# putative succinyl-coa synthetase alpha subunit (A0A090X7R7), Ixodes ricinus

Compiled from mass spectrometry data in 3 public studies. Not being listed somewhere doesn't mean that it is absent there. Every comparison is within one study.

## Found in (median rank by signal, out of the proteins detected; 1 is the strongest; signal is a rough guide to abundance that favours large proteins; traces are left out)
midgut — #51 of 430 (3 studies, 47 to 130)

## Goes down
5 days of feeding vs unfed — midgut of adult female Ixodes ricinus ticks — 2.4x (n=3)
4 days after detachment vs unfed — midgut of adult female Ixodes ricinus ticks — 4.5x (n=3)
6 days after detachment vs unfed — midgut of adult female Ixodes ricinus ticks — 2.5x (n=3)
11 days after detachment vs unfed — midgut of adult female Ixodes ricinus ticks — 2.7x (n=3)